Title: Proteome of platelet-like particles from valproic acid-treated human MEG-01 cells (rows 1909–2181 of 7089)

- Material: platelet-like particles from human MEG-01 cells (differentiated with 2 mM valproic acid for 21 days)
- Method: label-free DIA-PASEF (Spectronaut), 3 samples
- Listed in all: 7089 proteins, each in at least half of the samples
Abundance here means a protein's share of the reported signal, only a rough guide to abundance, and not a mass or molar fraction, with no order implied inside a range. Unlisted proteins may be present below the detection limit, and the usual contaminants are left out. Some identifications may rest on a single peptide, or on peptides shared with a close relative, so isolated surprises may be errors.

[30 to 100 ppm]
- AARS2 (Alanine--tRNA ligase, mitochondrial)
- ACAD9 (Complex I assembly factor ACAD9, mitochondrial)
- ACOT1 (Acyl-coenzyme A thioesterase 1)
- ACOX1 (Peroxisomal acyl-coenzyme A oxidase 1)
- ACTR10 (Actin-related protein 10)
- ACVR1 (Activin receptor type-1)
- ADGB (Androglobin)
- ADSS2 (Adenylosuccinate synthetase isozyme 2)
- AGL (Glycogen debranching enzyme)
- AIP (AH receptor-interacting protein)
- ALDOC (Fructose-bisphosphate aldolase C)
- ANO10 (Anoctamin-10)
- AP1B1 (AP-1 complex subunit beta-1)
- APOO (MICOS complex subunit MIC26)
- APOOL (MICOS complex subunit MIC27)
- ARAP2 (Arf-GAP with Rho-GAP domain, ANK repeat and PH domain-containing protein 2)
- ARFGEF2 (Brefeldin A-inhibited guanine nucleotide-exchange protein 2)
- ASAP1 (Arf-GAP with SH3 domain, ANK repeat and PH domain-containing protein 1)
- ASCC3 (Activating signal cointegrator 1 complex subunit 3)
- ATG9A (Autophagy-related protein 9A)
- ATL3 (Atlastin-3)
- ATP13A1 (Endoplasmic reticulum transmembrane helix translocase)
- ATP2A3 (Sarcoplasmic/endoplasmic reticulum calcium ATPase 3)
- ATP6V0D1 (V-type proton ATPase subunit d 1)
- ATP6V1E1 (V-type proton ATPase subunit E 1)
- AUP1 (Lipid droplet-regulating VLDL assembly factor AUP1)
- BAG6 (Large proline-rich protein BAG6)
- BCAT2 (Branched-chain-amino-acid aminotransferase, mitochondrial)
- BCCIP (BRCA2 and CDKN1A-interacting protein)
- BCKDHB (2-oxoisovalerate dehydrogenase subunit beta, mitochondrial)
- BCLAF1 (Bcl-2-associated transcription factor 1)
- CASP4 (Caspase-4)
- CASP8 (Caspase-8)
- CCDC168 (Leucine-rich repeat transmembrane protein CCDC168)
- CD68 (Macrosialin)
- CDC5L (Cell division cycle 5-like protein)
- CDK4 (Cyclin-dependent kinase 4)
- CERS2 (Ceramide synthase 2)
- CHD4 (Chromodomain-helicase-DNA-binding protein 4)
- CHMP1B (Charged multivesicular body protein 1b)
- CIAPIN1 (Anamorsin)
- COX20 (Cytochrome c oxidase assembly protein COX20, mitochondrial)
- CRIP1 (Cysteine-rich protein 1)
- CSNK2A2 (Casein kinase II subunit alpha')
- CTBP1 (C-terminal-binding protein 1)
- CUL5 (Cullin-5)
- CUX2 (Homeobox protein cut-like 2)
- CYP2S1 (Cytochrome P450 2S1)
- DBI (Acyl-CoA-binding protein)
- DCTPP1 (dCTP pyrophosphatase 1)
- DDX42 (ATP-dependent RNA helicase DDX42)
- DDX49 (Probable ATP-dependent RNA helicase DDX49)
- DDX52 (Probable ATP-dependent RNA helicase DDX52)
- DENND3 (DENN domain-containing protein 3)
- DGLUCY (D-glutamate cyclase, mitochondrial)
- DMTN (Dematin)
- DNAJB4 (DnaJ homolog subfamily B member 4)
- DOCK7 (Dedicator of cytokinesis protein 7)
- DPAGT1 (UDP-N-acetylglucosamine--dolichyl-phosphate N-acetylglucosaminephosphotransferase)
- DYNLL1 (Dynein light chain 1, cytoplasmic)
- ECHS1 (Enoyl-CoA hydratase, mitochondrial)
- EEF1E1 (Eukaryotic translation elongation factor 1 epsilon-1)
- EIF3M (Eukaryotic translation initiation factor 3 subunit M)
- ELOC (Elongin-C)
- EMC7 (Endoplasmic reticulum membrane protein complex subunit 7)
- ENG (Endoglin)
- ERG (Transcriptional regulator ERG)
- EXOC1 (Exocyst complex component 1)
- EXOC4 (Exocyst complex component 4)
- EXOSC4 (Exosome complex component RRP41)
- EXOSC9 (Exosome complex component RRP45)
- FAF1 (FAS-associated factor 1)
- FAHD2A (Oxaloacetate tautomerase FAHD2A, mitochondrial)
- FAM107B (Protein FAM107B)
- FASTKD5 (FAST kinase domain-containing protein 5, mitochondrial)
- FHL1 (Four and a half LIM domains protein 1)
- FHL2 (Four and a half LIM domains protein 2)
- FUS (RNA-binding protein FUS)
- FXR1 (RNA-binding protein FXR1)
- FXR2 (RNA-binding protein FXR2)
- GAPDHS (Glyceraldehyde-3-phosphate dehydrogenase, testis-specific)
- GCLC (Glutamate--cysteine ligase catalytic subunit)
- GDE1 (Glycerophosphodiester phosphodiesterase 1)
- GDI1 (Rab GDP dissociation inhibitor alpha)
- GEMIN4 (Gem-associated protein 4)
- GFPT1 (Glutamine--fructose-6-phosphate aminotransferase [isomerizing] 1)
- GIPC1 (PDZ domain-containing protein GIPC1)
- GLRX5 (Glutaredoxin-related protein 5, mitochondrial)
- GLUL (Glutamine synthetase)
- GNG2 (Guanine nucleotide-binding protein G(I)/G(S)/G(O) subunit gamma-2)
- GPAA1 (GPI-anchor transamidase component GPAA1)
- GRK2 (Beta-adrenergic receptor kinase 1)
- GTF2F2 (General transcription factor IIF subunit 2)
- GTPBP1 (GTP-binding protein 1)
- GUK1 (Guanylate kinase)
- H2AX (Histone H2AX)
- HBS1L (HBS1-like protein)
- HCLS1 (Hematopoietic lineage cell-specific protein)
- HECTD1 (E3 ubiquitin-protein ligase HECTD1)
- HIKESHI (Protein Hikeshi)
- HPDL (4-hydroxyphenylpyruvate dioxygenase-like protein)
- HSD17B11 (Estradiol 17-beta-dehydrogenase 11)
- HSPA14 (Heat shock 70 kDa protein 14)
- HSPBP1 (Hsp70-binding protein 1)
- HSPG2 (Basement membrane-specific heparan sulfate proteoglycan core protein)
- HTATIP2 (Protein HTATIP2)
- HYCC1 (Hyccin)
- IGFBP4 (Insulin-like growth factor-binding protein 4)
- INPP5D (Phosphatidylinositol 3,4,5-trisphosphate 5-phosphatase 1)
- INPP5K (Inositol polyphosphate 5-phosphatase K)
- INPPL1 (Phosphatidylinositol 3,4,5-trisphosphate 5-phosphatase 2)
- ISOC2 (Isochorismatase domain-containing protein 2)
- IVD (Isovaleryl-CoA dehydrogenase, mitochondrial)
- JAK1 (Tyrosine-protein kinase JAK1)
- KIF2C (Kinesin-like protein KIF2C)
- KIT (Mast/stem cell growth factor receptor Kit)
- KPNA1 (Importin subunit alpha-5)
- KRR1 (KRR1 small subunit processome component homolog)
- LARP4B (La-related protein 4B)
- LDAH (Lipid droplet-associated hydrolase)
- LMAN2L (VIP36-like protein)
- LRRC32 (Transforming growth factor beta activator LRRC32)
- LRRC57 (Leucine-rich repeat-containing protein 57)
- LUZP1 (Leucine zipper protein 1)
- LYAR (Cell growth-regulating nucleolar protein)
- LZTFL1 (Leucine zipper transcription factor-like protein 1)
- LZTR1 (Leucine-zipper-like transcriptional regulator 1)
- MAT2B (Methionine adenosyltransferase 2 subunit beta)
- MAVS (Mitochondrial antiviral-signaling protein)
- MCCC1 (Methylcrotonoyl-CoA carboxylase subunit alpha, mitochondrial)
- MCM3 (DNA replication licensing factor MCM3)
- MCM6 (DNA replication licensing factor MCM6)
- MCM7 (DNA replication licensing factor MCM7)
- ME3 (NADP-dependent malic enzyme, mitochondrial)
- METAP1 (Methionine aminopeptidase 1)
- MFN2 (Mitofusin-2)
- MIPEP (Mitochondrial intermediate peptidase)
- MRE11 (Double-strand break repair protein MRE11)
- MRPL11 (Large ribosomal subunit protein uL11m)
- MRPL21 (Large ribosomal subunit protein bL21m)
- MRPL23 (Large ribosomal subunit protein uL23m)
- MRPL27 (Large ribosomal subunit protein bL27m)
- MRPL41 (Large ribosomal subunit protein mL41)
- MRPL58 (Large ribosomal subunit protein mL62)
- MRPS11 (Small ribosomal subunit protein uS11m)
- MRPS15 (Small ribosomal subunit protein uS15m)
- MRPS16 (Small ribosomal subunit protein bS16m)
- MTA2 (Metastasis-associated protein MTA2)
- MTHFD2 (Bifunctional methylenetetrahydrofolate dehydrogenase/cyclohydrolase, mitochondrial)
- MTSS1 (Protein MTSS 1)
- MYCBP2 (E3 ubiquitin-protein ligase MYCBP2)
- MYCT1 (Myc target protein 1)
- MYO1E (Unconventional myosin-Ie)
- NASP (Nuclear autoantigenic sperm protein)
- NCF4 (Neutrophil cytosol factor 4)
- NCKAP1L (Nck-associated protein 1-like)
- NDUFAF3 (NADH dehydrogenase [ubiquinone] 1 alpha subcomplex assembly factor 3)
- NDUFB7 (NADH dehydrogenase [ubiquinone] 1 beta subcomplex subunit 7)
- NDUFC2 (NADH dehydrogenase [ubiquinone] 1 subunit C2)
- NECAP2 (Adaptin ear-binding coat-associated protein 2)
- NFU1 (NFU1 iron-sulfur cluster scaffold homolog, mitochondrial)
- NIT2 (Omega-amidase NIT2)
- NLN (Neurolysin, mitochondrial)
- NOSTRIN (Nostrin)
- NR2F2 (COUP transcription factor 2)
- NRAS (GTPase NRas)
- NTPCR (Cancer-related nucleoside-triphosphatase)
- NUP160 (Nuclear pore complex protein Nup160)
- PACSIN2 (Protein kinase C and casein kinase substrate in neurons protein 2)
- PAFAH1B3 (Platelet-activating factor acetylhydrolase IB subunit alpha1)
- PALS2 (Protein PALS2)
- PARVG (Gamma-parvin)
- PCK2 (Phosphoenolpyruvate carboxykinase [GTP], mitochondrial)
- PCNA (Proliferating cell nuclear antigen)
- PDCD11 (Protein RRP5 homolog)
- PDE12 (2',5'-phosphodiesterase 12)
- PFDN4 (Prefoldin subunit 4)
- PI4K2A (Phosphatidylinositol 4-kinase type 2-alpha)
- PIGT (GPI-anchor transamidase component PIGT)
- PIK3AP1 (Phosphoinositide 3-kinase adapter protein 1)
- PIP4K2A (Phosphatidylinositol 5-phosphate 4-kinase type-2 alpha)
- PLEK (Pleckstrin)
- PLG (Plasminogen)
- PLXDC2 (Plexin domain-containing protein 2)
- PNO1 (RNA-binding protein PNO1)
- POLR1C (DNA-directed RNA polymerases I and III subunit RPAC1)
- PPIL1 (Peptidyl-prolyl cis-trans isomerase-like 1)
- PPM1F (Protein phosphatase 1F)
- PPM1G (Protein phosphatase 1G)
- PRKAR2A (cAMP-dependent protein kinase type II-alpha regulatory subunit)
- PRPF6 (Pre-mRNA-processing factor 6)
- PSMB9 (Proteasome subunit beta type-9)
- PSMD4 (26S proteasome non-ATPase regulatory subunit 4)
- PSMG2 (Proteasome assembly chaperone 2)
- PTGES2 (Prostaglandin E synthase 2)
- PTTG1IP (Pituitary tumor-transforming gene 1 protein-interacting protein)
- RAB13 (Ras-related protein Rab-13)
- RAB27A (Ras-related protein Rab-27A)
- RAB5A (Ras-related protein Rab-5A)
- RAD23B (UV excision repair protein RAD23 homolog B)
- RALGAPB (Ral GTPase-activating protein subunit beta)
- RAP2A (Ras-related protein Rap-2a)
- RBBP4 (Histone-binding protein RBBP4)
- RBM25 (RNA-binding protein 25)
- RBM39 (RNA-binding protein 39)
- RBMS1 (RNA-binding motif, single-stranded-interacting protein 1)
- RENBP (N-acylglucosamine 2-epimerase)
- RER1 (Protein RER1)
- RHOT2 (Mitochondrial Rho GTPase 2)
- RIDA (2-iminobutanoate/2-iminopropanoate deaminase)
- RNASET2 (Ribonuclease T2)
- RPA1 (Replication protein A 70 kDa DNA-binding subunit)
- RPA3 (Replication protein A 14 kDa subunit)
- RPL7L1 (Ribosomal protein uL30-like)
- RRAGA (Ras-related GTP-binding protein A)
- SAFB (Scaffold attachment factor B1)
- SAFB2 (Scaffold attachment factor B2)
- SDCBP (Syntenin-1)
- SDHD (Succinate dehydrogenase [ubiquinone] cytochrome b small subunit, mitochondrial)
- SDR39U1 (Epimerase family protein SDR39U1)
- SEPHS1 (Selenide, water dikinase 1)
- SEPTIN8 (Septin-8)
- SF3A1 (Splicing factor 3A subunit 1)
- SF3B6 (Splicing factor 3B subunit 6)
- SH3BGRL (Adapter SH3BGRL)
- SHCBP1 (SHC SH2 domain-binding protein 1)
- SKIC2 (Superkiller complex protein 2)
- SLAMF6 (SLAM family member 6)
- SLC20A1 (Sodium-dependent phosphate transporter 1)
- SLC25A13 (Electrogenic aspartate/glutamate antiporter SLC25A13, mitochondrial)
- SLC25A44 (Solute carrier family 25 member 44)
- SLC35A4 (SLC35A4 upstream open reading frame protein)
- SLC39A7 (Zinc transporter SLC39A7)
- SLC7A5 (Large neutral amino acids transporter small subunit 1)
- SMAD2 (Mothers against decapentaplegic homolog 2)
- SMPDL3B (Acid sphingomyelinase-like phosphodiesterase 3b)
- SMU1 (WD40 repeat-containing protein SMU1)
- SNRPF (Small nuclear ribonucleoprotein F)
- SP140L (Nuclear body protein SP140-like protein)
- SPN (Leukosialin)
- SPP2 (Secreted phosphoprotein 24)
- SRP19 (Signal recognition particle 19 kDa protein)
- SRP54 (Signal recognition particle subunit SRP54)
- SRPX (Sushi repeat-containing protein SRPX)
- STON2 (Stonin-2)
- STX4 (Syntaxin-4)
- TACO1 (Translational activator of cytochrome c oxidase 1)
- TAOK3 (Serine/threonine-protein kinase TAO3)
- TARS2 (Threonine--tRNA ligase, mitochondrial)
- TBC1D15 (TBC1 domain family member 15)
- TBCD (Tubulin-specific chaperone D)
- TBL3 (Transducin beta-like protein 3)
- TBXAS1 (Thromboxane-A synthase)
- TIPRL (TIP41-like protein)
- TMED4 (Transmembrane emp24 domain-containing protein 4)
- TMEM69 (Transmembrane protein 69)
- TP53I11 (Tumor protein p53-inducible protein 11)
- TWSG1 (Twisted gastrulation protein homolog 1)
- UBE2E1 (Ubiquitin-conjugating enzyme E2 E1)
- UBL5 (Ubiquitin-like protein 5)
- UNC13D (Protein unc-13 homolog D)
- USP15 (Ubiquitin carboxyl-terminal hydrolase 15)
- VAMP7 (Vesicle-associated membrane protein 7)
- VNN1 (Pantetheinase)
- VPS33B (Vacuolar protein sorting-associated protein 33B)
- VRK1 (Serine/threonine-protein kinase VRK1)
- WDR43 (WD repeat-containing protein 43)
- WDR77 (Methylosome protein WDR77)
- WRNIP1 (ATPase WRNIP1)
- XPO4 (Exportin-4)
- XRN2 (5'-3' exoribonuclease 2)
- YTHDF3 (YTH domain-containing family protein 3)
- ZNF292 (Zinc finger protein 292)